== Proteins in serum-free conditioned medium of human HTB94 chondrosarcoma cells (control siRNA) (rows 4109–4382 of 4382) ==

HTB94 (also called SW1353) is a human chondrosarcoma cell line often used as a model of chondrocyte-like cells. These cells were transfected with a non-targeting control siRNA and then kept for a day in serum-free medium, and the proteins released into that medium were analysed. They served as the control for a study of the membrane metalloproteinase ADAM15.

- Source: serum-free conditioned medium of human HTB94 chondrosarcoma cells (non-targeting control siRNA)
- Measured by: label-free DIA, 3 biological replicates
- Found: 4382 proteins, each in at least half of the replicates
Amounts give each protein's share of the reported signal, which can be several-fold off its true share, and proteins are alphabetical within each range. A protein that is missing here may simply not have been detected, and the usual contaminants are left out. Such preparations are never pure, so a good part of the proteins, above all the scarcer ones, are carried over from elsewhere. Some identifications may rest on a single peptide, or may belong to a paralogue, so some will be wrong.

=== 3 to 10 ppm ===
- AASS (Alpha-aminoadipic semialdehyde synthase, mitochondrial): annotated in: mitochondrion
- ALDH2 (Aldehyde dehydrogenase, mitochondrial): annotated in: mitochondrion
- ASAP1 (Arf-GAP with SH3 domain, ANK repeat and PH domain-containing protein 1): annotated in: cytoplasm and membrane
- ATG12 (Ubiquitin-like protein ATG12): annotated in: cytoplasm and preautophagosomal structure membrane
- BLOC1S6 (Biogenesis of lysosome-related organelles complex 1 subunit 6): annotated in: cytoplasm and membrane
- BMI1 (Polycomb complex protein BMI-1): annotated in: nucleus and cytoplasm
- CARD19 (Caspase recruitment domain-containing protein 19): annotated in: nucleus and endoplasmic reticulum
- CPN1 (Carboxypeptidase N catalytic chain): annotated in: secreted and extracellular space
- CTU1 (Cytoplasmic tRNA 2-thiolation protein 1): annotated in: cytoplasm
- DDX10 (Probable ATP-dependent RNA helicase DDX10): annotated in: cytoplasm and nucleus
- EXOC1 (Exocyst complex component 1): annotated in: midbody and midbody ring
- F8A1 (40-kDa huntingtin-associated protein): annotated in: cytoplasm and nucleus
- FEZ2 (Fasciculation and elongation protein zeta-2)
- KAT8 (Histone acetyltransferase KAT8): annotated in: nucleus and chromosome
- LRIG1 (Leucine-rich repeats and immunoglobulin-like domains protein 1): annotated in: cell membrane
- LTN1 (E3 ubiquitin-protein ligase listerin): annotated in: cytoplasm and cytosol
- MAT1A (S-adenosylmethionine synthase isoform type-1)
- MCM3AP (Germinal-center associated nuclear protein): annotated in: nucleus and nuclear pore complex
- METTL13 (eEF1A lysine and N-terminal methyltransferase): annotated in: cytoplasm and nucleus
- MYO1D (Unconventional myosin-Id): annotated in: cytoplasm and perikaryon
- OGFOD3 (2-oxoglutarate and iron-dependent oxygenase domain-containing protein 3): annotated in: membrane
- PCYOX1 (Prenylcysteine oxidase 1): annotated in: lysosome
- PIK3R2 (Phosphatidylinositol 3-kinase regulatory subunit beta)
- PKN2 (Serine/threonine-protein kinase N2): annotated in: cytoplasm and nucleus
- POLG2 (DNA polymerase subunit gamma-2): annotated in: mitochondrion
- PPP3CB (Serine/threonine-protein phosphatase 2B catalytic subunit beta isoform): annotated in: cytoplasm
- PRKACB (cAMP-dependent protein kinase catalytic subunit beta): annotated in: cytoplasm and cell membrane
- PRMT9 (Protein arginine N-methyltransferase 9): annotated in: cytoplasm
- RPP14 (Ribonuclease P protein subunit p14): annotated in: nucleus and nucleolus
- SDHAF2 (Succinate dehydrogenase assembly factor 2, mitochondrial): annotated in: mitochondrion
- ST3GAL6 (Type 2 lactosamine alpha-2,3-sialyltransferase): annotated in: Golgi
- TMED2 (Transmembrane emp24 domain-containing protein 2): annotated in: cytoplasmic vesicle membrane and cytoplasmic vesicle
- TMX1 (Thioredoxin-related transmembrane protein 1): annotated in: endoplasmic reticulum and mitochondrion
- TNFSF13B (Tumor necrosis factor ligand superfamily member 13B): annotated in: cell membrane and secreted
- TRIM5 (Tripartite motif-containing protein 5): annotated in: cytoplasm and nucleus
- VPS52 (Vacuolar protein sorting-associated protein 52 homolog): annotated in: Golgi and endosome membrane
- WIPF2 (WAS/WASL-interacting protein family member 2): annotated in: cytoplasm and cytoskeleton

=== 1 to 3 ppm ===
- ABAT (4-aminobutyrate aminotransferase, mitochondrial): annotated in: mitochondrion
- ACSL3 (Fatty acid CoA ligase Acsl3): annotated in: mitochondrion and peroxisome
- AFG2A (ATPase family gene 2 protein homolog A): annotated in: cytoplasm and mitochondrion
- ALKBH5 (RNA demethylase ALKBH5): annotated in: nucleus
- ANAPC5 (Anaphase-promoting complex subunit 5): annotated in: nucleus and cytoplasm
- ANKS1A (Ankyrin repeat and SAM domain-containing protein 1A): annotated in: cytoplasm and cell projection
- AP4B1 (AP-4 complex subunit beta-1): annotated in: Golgi
- ARHGAP12 (Rho GTPase-activating protein 12)
- ARHGAP5 (Rho GTPase-activating protein 5): annotated in: cytoplasm and cell membrane
- ARHGEF11 (Rho guanine nucleotide exchange factor 11): annotated in: cytoplasm and membrane
- ARHGEF12 (Rho guanine nucleotide exchange factor 12): annotated in: cytoplasm and membrane
- ARL15 (ADP-ribosylation factor-like protein 15)
- ARMC6 (Armadillo repeat-containing protein 6)
- ARSK (Arylsulfatase K): annotated in: secreted and lysosome
- ASF1B (Histone chaperone ASF1B): annotated in: nucleus and cytoplasm
- ATF6 (Cyclic AMP-dependent transcription factor ATF-6 alpha): annotated in: endoplasmic reticulum and Golgi
- ATG101 (Autophagy-related protein 101): annotated in: cytoplasm and preautophagosomal structure
- ATP7A (Copper-transporting ATPase 1): annotated in: Golgi and cell membrane
- BLOC1S3 (Biogenesis of lysosome-related organelles complex 1 subunit 3): annotated in: cytoplasm
- BMP2K (BMP-2-inducible protein kinase): annotated in: nucleus
- BRPF1 (Peregrin): annotated in: nucleus and chromosome
- C2orf76 (UPF0538 protein C2orf76)
- CALCOCO2 (Calcium-binding and coiled-coil domain-containing protein 2): annotated in: cytoplasm and perinuclear region
- CAPN15 (Calpain-15)
- CASC3 (Protein CASC3): annotated in: cytoplasm and perinuclear region
- CASTOR2/CASTOR1 (Cytosolic arginine sensor for mTORC1 subunit 2): annotated in: cytoplasm and cytosol
- CBLB (E3 ubiquitin-protein ligase CBL-B): annotated in: cytoplasm
- CCDC82 (Coiled-coil domain-containing protein 82)
- CDC123 (Translation initiation factor eIF2 assembly protein): annotated in: cytoplasm
- CDC37L1 (Hsp90 co-chaperone Cdc37-like 1): annotated in: cytoplasm
- CDYL (Chromodomain Y-like protein): annotated in: nucleus and chromosome
- CEBPB (CCAAT/enhancer-binding protein beta): annotated in: nucleus and cytoplasm
- CENPS (Centromere protein S): annotated in: nucleus and chromosome
- CHPF2 (Chondroitin sulfate glucuronyltransferase): annotated in: Golgi
- CHTOP (Chromatin target of PRMT1 protein): annotated in: nucleus and nucleolus
- CKS1B (Cyclin-dependent kinases regulatory subunit 1)
- COG1 (Conserved oligomeric Golgi complex subunit 1): annotated in: Golgi
- CORO1A (Coronin-1A): annotated in: cytoplasm and cytoskeleton
- CPT2 (Carnitine O-palmitoyltransferase 2, mitochondrial): annotated in: mitochondrion
- CTNND1 (Catenin delta-1): annotated in: cell junction and adherens junction
- CUEDC2 (CUE domain-containing protein 2): annotated in: cytoplasm and nucleus
- CXCL8 (Interleukin-8): annotated in: secreted
- DCAF11 (DDB1- and CUL4-associated factor 11)
- DDX24 (ATP-dependent RNA helicase DDX24): annotated in: cytoplasm and nucleus
- DGLUCY (D-glutamate cyclase, mitochondrial): annotated in: mitochondrion
- DNASE1L1 (Deoxyribonuclease-1-like 1): annotated in: endoplasmic reticulum
- DOCK10 (Dedicator of cytokinesis protein 10): annotated in: nucleus and cytoplasm
- ELP4 (Elongator complex protein 4): annotated in: cytoplasm and nucleus
- EPHA4 (Ephrin type-A receptor 4): annotated in: cell membrane and cell projection
- EPN2 (Epsin-2): annotated in: cytoplasm and cytoplasmic vesicle
- ERCC1 (DNA excision repair protein ERCC-1): annotated in: nucleus and cytoplasm
- ERCC6L (DNA excision repair protein ERCC-6-like): annotated in: chromosome and centromere
- EYA3 (Protein phosphatase EYA3): annotated in: cytoplasm and nucleus
- FARP1 (FERM, ARHGEF and pleckstrin domain-containing protein 1): annotated in: cell membrane and synapse
- FBXO33 (F-box only protein 33)
- FCHO1 (F-BAR domain only protein 1): annotated in: membrane and clathrin-coated pit
- FCHO2 (F-BAR domain only protein 2): annotated in: membrane and clathrin-coated pit
- FGFR1 (Fibroblast growth factor receptor 1): annotated in: cell membrane and nucleus
- FGGY (FGGY carbohydrate kinase domain-containing protein)
- FMNL3 (Formin-like protein 3): annotated in: cytoplasm and cell membrane
- FRG1 (Protein FRG1): annotated in: nucleus and cajal body
- FRYL (Protein furry homolog-like)
- GALNT6 (Polypeptide N-acetylgalactosaminyltransferase 6): annotated in: Golgi
- GBF1 (Golgi-specific brefeldin A-resistance guanine nucleotide exchange factor 1): annotated in: Golgi and endoplasmic reticulum
- GLT8D1 (Glycosyltransferase 8 domain-containing protein 1): annotated in: membrane
- GPR180 (Integral membrane protein GPR180): annotated in: membrane
- GTF3C5 (General transcription factor 3C polypeptide 5): annotated in: nucleus
- HELZ2 (3'-5' exoribonuclease HELZ2): annotated in: cytoplasm
- HEMK2 (Methyltransferase HEMK2): annotated in: nucleus
- HMGN3 (High mobility group nucleosome-binding domain-containing protein 3): annotated in: nucleus
- HMGN5 (High mobility group nucleosome-binding domain-containing protein 5): annotated in: nucleus
- IDH2 (Isocitrate dehydrogenase [NADP], mitochondrial): annotated in: mitochondrion
- INTS10 (Integrator complex subunit 10): annotated in: nucleus
- INTS4 (Integrator complex subunit 4): annotated in: nucleus and cytoplasm
- IREB2 (Iron-responsive element-binding protein 2): annotated in: cytoplasm
- IRF3 (Interferon regulatory factor 3): annotated in: cytoplasm and nucleus
- ITLN1 (Intelectin-1): annotated in: cell membrane and secreted
- JMJD7 (Bifunctional peptidase and (3S)-lysyl hydroxylase JMJD7): annotated in: nucleus and cytoplasm
- KANK1 (KN motif and ankyrin repeat domain-containing protein 1): annotated in: cytoplasm and cell cortex
- KATNAL1 (Katanin p60 ATPase-containing subunit A-like 1): annotated in: cytoplasm and cytoskeleton
- KBTBD2 (Kelch repeat and BTB domain-containing protein 2)
- KDM4B (Lysine-specific demethylase 4B): annotated in: nucleus
- KIF11 (Kinesin-like protein KIF11): annotated in: cytoplasm and cytoskeleton
- KLC4 (Kinesin light chain 4): annotated in: cytoplasm and cytoskeleton
- LIG3 (DNA ligase 3): annotated in: mitochondrion and nucleus
- MALT1 (Mucosa-associated lymphoid tissue lymphoma translocation protein 1): annotated in: cytoplasm and perinuclear region
- MAN2A2 (Alpha-mannosidase 2x): annotated in: Golgi
- MANEAL (Glycoprotein endo-alpha-1,2-mannosidase-like protein): annotated in: Golgi
- MAP2K3 (Dual specificity mitogen-activated protein kinase kinase 3)
- MAPK9/MAPK10 (Mitogen-activated protein kinase 9): annotated in: cytoplasm and nucleus
- MCCC1 (Methylcrotonoyl-CoA carboxylase subunit alpha, mitochondrial): annotated in: mitochondrion
- MED1 (Mediator of RNA polymerase II transcription subunit 1): annotated in: nucleus
- MENT (Protein MENT): annotated in: secreted
- MGAT5B (Alpha-1,6-mannosylglycoprotein 6-beta-N-acetylglucosaminyltransferase B): annotated in: Golgi
- MOCOS (Molybdenum cofactor sulfurase)
- MON1B (Vacuolar fusion protein MON1 homolog B)
- MRPL33 (Large ribosomal subunit protein bL33m): annotated in: mitochondrion
- MRPL46 (Large ribosomal subunit protein mL46): annotated in: mitochondrion
- MRPL53 (Large ribosomal subunit protein mL53): annotated in: mitochondrion
- MT1B (Metallothionein-1B)
- MTA3 (Metastasis-associated protein MTA3): annotated in: nucleus and cytoplasm
- MTMR2 (Phosphatidylinositol-3,5-bisphosphate 3-phosphatase MTMR2): annotated in: cytoplasm and early endosome membrane
- N4BP1 (NEDD4-binding protein 1): annotated in: cytoplasm and cytosol
- NABP2 (SOSS complex subunit B1): annotated in: nucleus
- NBEAL2 (Neurobeachin-like protein 2): annotated in: endoplasmic reticulum
- NDC80 (Kinetochore protein NDC80 homolog): annotated in: nucleus and chromosome
- NDST2 (Bifunctional heparan sulfate N-deacetylase/N-sulfotransferase 2): annotated in: Golgi
- NDUFB10 (NADH dehydrogenase [ubiquinone] 1 beta subcomplex subunit 10): annotated in: mitochondrion
- NFKB2 (Nuclear factor NF-kappa-B p100 subunit): annotated in: nucleus and cytoplasm
- NIPBL (Nipped-B-like protein): annotated in: nucleus and chromosome
- NKRF (NF-kappa-B-repressing factor): annotated in: nucleus and nucleolus
- NR3C1 (Glucocorticoid receptor): annotated in: cytoplasm and nucleus
- NSD2 (Histone-lysine N-methyltransferase NSD2): annotated in: nucleus and chromosome
- NT5C3A (Cytosolic 5'-nucleotidase 3A): annotated in: cytoplasm and endoplasmic reticulum
- NT5C3B (7-methylguanosine phosphate-specific 5'-nucleotidase): annotated in: cytoplasm
- NUB1 (NEDD8 ultimate buster 1): annotated in: nucleus
- OGFOD2 (2-oxoglutarate and iron-dependent oxygenase domain-containing protein 2)
- ORC3 (Origin recognition complex subunit 3): annotated in: nucleus and chromosome
- OSBPL10 (Oxysterol-binding protein-related protein 10): annotated in: cytoplasm and cytoskeleton
- PCF11 (Pre-mRNA cleavage complex 2 protein Pcf11): annotated in: nucleus
- PDE4DIP (Myomegalin): annotated in: Golgi and cytoplasm
- PEX19 (Peroxisomal biogenesis factor 19): annotated in: cytoplasm and peroxisome
- PHF21A (PHD finger protein 21A): annotated in: nucleus
- PHF3 (PHD finger protein 3)
- PHRF1 (PHD and RING finger domain-containing protein 1)
- PKP1 (Plakophilin-1): annotated in: cell junction and desmosome
- PLXDC2 (Plexin domain-containing protein 2): annotated in: membrane
- PLXNA3 (Plexin-A3): annotated in: cell membrane
- PNO1 (RNA-binding protein PNO1): annotated in: nucleus and nucleolus
- POLB (DNA polymerase beta): annotated in: nucleus and cytoplasm
- PPFIA1 (Liprin-alpha-1): annotated in: cytoplasm and cell cortex
- PRKAG2 (5'-AMP-activated protein kinase subunit gamma-2)
- PRPF38A (Pre-mRNA-splicing factor 38A): annotated in: nucleus
- PRPF39 (Pre-mRNA-processing factor 39): annotated in: nucleus
- PRUNE1 (Exopolyphosphatase PRUNE1): annotated in: cytoplasm and nucleus
- PSG9 (Pregnancy-specific beta-1-glycoprotein 9): annotated in: secreted
- PTPRE (Receptor-type tyrosine-protein phosphatase epsilon): annotated in: cell membrane and cytoplasm
- PTPRS (Receptor-type tyrosine-protein phosphatase S): annotated in: cell membrane and cell projection
- RAB27B (Ras-related protein Rab-27B): annotated in: membrane and late endosome
- RANBP9 (Ran-binding protein 9): annotated in: cytoplasm and nucleus
- RASAL2 (Ras GTPase-activating protein nGAP)
- RBM45 (RNA-binding protein 45): annotated in: cytoplasm and nucleus
- RFC3 (Replication factor C subunit 3): annotated in: nucleus
- RPRD2 (Regulation of nuclear pre-mRNA domain-containing protein 2)
- RSRC1 (Serine/Arginine-related protein 53): annotated in: nucleus and cytoplasm
- RYBP (RING1 and YY1-binding protein): annotated in: nucleus and cytoplasm
- S100A1 (Protein S100-A1): annotated in: cytoplasm and sarcoplasmic reticulum
- SAR1B (Small COPII coat GTPase SAR1B): annotated in: endoplasmic reticulum and Golgi
- SCAF4 (SR-related and CTD-associated factor 4): annotated in: nucleus
- SCN4B (Sodium channel regulatory subunit beta-4): annotated in: cell membrane
- SCYL1 (N-terminal kinase-like protein): annotated in: cytoplasm and cytoskeleton
- SDE2 (Splicing regulator SDE2): annotated in: nucleus and cytoplasm
- SFRP1 (Secreted frizzled-related protein 1): annotated in: secreted
- SGF29 (SAGA-associated factor 29): annotated in: nucleus
- SNX4 (Sorting nexin-4): annotated in: early endosome membrane
- SP1 (Transcription factor Sp1): annotated in: nucleus and cytoplasm
- SPAG1 (Sperm-associated antigen 1): annotated in: cytoplasm and dynein axonemal particle
- SPAST (Spastin): annotated in: membrane and endoplasmic reticulum
- SPC24 (Kinetochore protein Spc24): annotated in: nucleus and chromosome
- SRC (Proto-oncogene tyrosine-protein kinase Src): annotated in: cell membrane and mitochondrion
- SRPRB (Signal recognition particle receptor subunit beta): annotated in: endoplasmic reticulum
- SSX2 (Protein SSX2): annotated in: nucleus
- STAT2 (Signal transducer and activator of transcription 2): annotated in: cytoplasm and nucleus
- SUCO (SUN domain-containing ossification factor): annotated in: rough endoplasmic reticulum membrane
- SYNJ2 (Synaptojanin-2): annotated in: cytoplasm and cell membrane
- TAF8 (Transcription initiation factor TFIID subunit 8): annotated in: nucleus and cytoplasm
- TBC1D9B (TBC1 domain family member 9B): annotated in: membrane
- TBK1 (Serine/threonine-protein kinase TBK1): annotated in: cytoplasm
- TBPL1 (TATA box-binding protein-like 1): annotated in: cytoplasm and nucleus
- TCP11L1 (T-complex protein 11-like protein 1)
- TCTN3 (Tectonic-3): annotated in: membrane
- TELO2 (Telomere length regulation protein TEL2 homolog): annotated in: cytoplasm and membrane
- TERF2 (Telomeric repeat-binding factor 2): annotated in: nucleus and chromosome
- TFIP11 (Tuftelin-interacting protein 11): annotated in: cytoplasm and nucleus
- TGS1 (Trimethylguanosine synthase): annotated in: cytoplasm and nucleus
- THAP12 (52 kDa repressor of the inhibitor of the protein kinase)
- THBS2 (Thrombospondin-2)
- THUMPD3 (tRNA (guanine(6)-N(2))-methyltransferase THUMP3): annotated in: cytoplasm
- TIMM10B (Mitochondrial import inner membrane translocase subunit Tim10 B): annotated in: mitochondrion
- TLK1 (Serine/threonine-protein kinase tousled-like 1): annotated in: nucleus
- TMED3 (Transmembrane emp24 domain-containing protein 3): annotated in: endoplasmic reticulum and Golgi
- TMEM167A (Protein kish-A): annotated in: Golgi
- TOMM22 (Mitochondrial import receptor subunit TOM22 homolog): annotated in: mitochondrion
- TRABD2B (Metalloprotease TIKI2): annotated in: cell membrane
- TRAFD1 (TRAF-type zinc finger domain-containing protein 1)
- TRIM2 (Tripartite motif-containing protein 2): annotated in: cytoplasm
- TRIM21 (E3 ubiquitin-protein ligase TRIM21): annotated in: cytoplasm and cytoplasmic vesicle
- TRIM56 (E3 ubiquitin-protein ligase TRIM56): annotated in: cytoplasm
- TRIP11 (Thyroid receptor-interacting protein 11): annotated in: Golgi and cytoplasm
- TTI1 (TELO2-interacting protein 1 homolog): annotated in: cytoplasm
- UBR5 (E3 ubiquitin-protein ligase UBR5): annotated in: nucleus and cytoplasm
- UGGT2 (UDP-glucose:glycoprotein glucosyltransferase 2): annotated in: endoplasmic reticulum
- USP25 (Ubiquitin carboxyl-terminal hydrolase 25): annotated in: cytoplasm and nucleus
- USP4 (Ubiquitin carboxyl-terminal hydrolase 4): annotated in: cytoplasm and nucleus
- VAV2 (Guanine nucleotide exchange factor VAV2)
- VPS35L (VPS35 endosomal protein-sorting factor-like): annotated in: membrane and endosome
- VPS37A (Vacuolar protein sorting-associated protein 37A): annotated in: late endosome membrane and nucleus
- VPS4A (Vacuolar protein sorting-associated protein 4A): annotated in: late endosome membrane and midbody
- WIZ (Protein Wiz): annotated in: nucleus
- YTHDC2 (3'-5' RNA helicase YTHDC2): annotated in: cytoplasm and perinuclear region
- ZCRB1 (Zinc finger CCHC-type and RNA-binding motif-containing protein 1): annotated in: nucleus and nucleoplasm
- ZFAND5 (AN1-type zinc finger protein 5): annotated in: cytoplasm
- ZFAND6 (AN1-type zinc finger protein 6): annotated in: cytoplasm
- ZZEF1 (Zinc finger ZZ-type and EF-hand domain-containing protein 1)

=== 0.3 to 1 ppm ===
- ALDH6A1 (Methylmalonate-semialdehyde/malonate-semialdehyde dehydrogenase [acylating], mitochondrial): annotated in: mitochondrion
- ARHGEF10/ARHGEF10L (Rho guanine nucleotide exchange factor 10)
- ARHGEF40 (Rho guanine nucleotide exchange factor 40): annotated in: cytoplasm
- CEP76 (Centrosomal protein of 76 kDa): annotated in: cytoplasm and cytoskeleton
- CHSY1 (Chondroitin sulfate synthase 1): annotated in: Golgi and secreted
- CRCP (DNA-directed RNA polymerase III subunit RPC9): annotated in: nucleus and cell membrane
- DHX40 (Probable ATP-dependent RNA helicase DHX40)
- ERBIN (Erbin): annotated in: cell junction and hemidesmosome
- FANCI (Fanconi anemia group I protein): annotated in: nucleus and cytoplasm
- GPRIN1 (G protein-regulated inducer of neurite outgrowth 1): annotated in: cell membrane and cell projection
- HAUS8 (HAUS augmin-like complex subunit 8): annotated in: cytoplasm and cytoskeleton
- HHIPL2 (HHIP-like protein 2): annotated in: secreted
- LRCH3 (DISP complex protein LRCH3): annotated in: cytoplasm
- LRRC37A3 (Leucine rich repeat containing 37 member A3)
- MAGEA11 (Melanoma-associated antigen 11): annotated in: nucleus and cytoplasm
- MED14 (Mediator of RNA polymerase II transcription subunit 14): annotated in: nucleus
- NUF2 (Kinetochore protein Nuf2): annotated in: nucleus and chromosome
- ORC4 (Origin recognition complex subunit 4): annotated in: nucleus
- PADI3 (Protein-arginine deiminase type-3): annotated in: cytoplasm
- POGLUT1 (Protein O-glucosyltransferase 1): annotated in: endoplasmic reticulum
- SAMD4B/SAMD4A (Protein Smaug homolog 2): annotated in: cytoplasm and nucleus
- SMG1 (Serine/threonine-protein kinase SMG1): annotated in: nucleus and cytoplasm
- STRIP2 (Striatin-interacting protein 2): annotated in: cytoplasm
- SYNM (Synemin): annotated in: cytoplasm and cytoskeleton
- TAF2 (Transcription initiation factor TFIID subunit 2): annotated in: nucleus
- TAF5 (Transcription initiation factor TFIID subunit 5): annotated in: nucleus
- VPS51 (Vacuolar protein sorting-associated protein 51 homolog): annotated in: Golgi and recycling endosome
- YAF2 (YY1-associated factor 2): annotated in: nucleus
- ZBTB1 (Zinc finger and BTB domain-containing protein 1): annotated in: nucleus and nucleoplasm
- ZNF687 (Zinc finger protein 687): annotated in: cytoplasm and nucleus
- ZYG11B (Protein zyg-11 homolog B): annotated in: cytoplasm

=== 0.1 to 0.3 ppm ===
- EDRF1 (Erythroid differentiation-related factor 1): annotated in: nucleus
- SNX16 (Sorting nexin-16): annotated in: early endosome membrane and late endosome membrane